**Canis lupus YME1L1 – YME1 like 1 ATPase**

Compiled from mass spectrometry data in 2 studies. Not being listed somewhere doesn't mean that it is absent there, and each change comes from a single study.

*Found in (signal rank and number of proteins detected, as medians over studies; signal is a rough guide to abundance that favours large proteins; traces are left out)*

endothelial colony-forming cells: #550 of 7200 (1 study)

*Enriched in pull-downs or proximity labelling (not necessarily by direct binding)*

anti-GFP pull-downs from MDCK-C7 cells expressing tagged human claudins or GFP; claudin 10b pull-down vs GFP alone: 2.7x (n=4)
anti-GFP pull-downs from MDCK-C7 cells expressing tagged human claudins or GFP; claudin 12 pull-down vs GFP alone: 2.8x (n=4)
anti-GFP pull-downs from MDCK-C7 cells expressing tagged human claudins or GFP; claudin 15 pull-down vs GFP alone: 3.1x (n=4)
anti-GFP pull-downs from MDCK-C7 cells expressing tagged human claudins or GFP; claudin 5 pull-down vs GFP alone: 3.1x (n=4)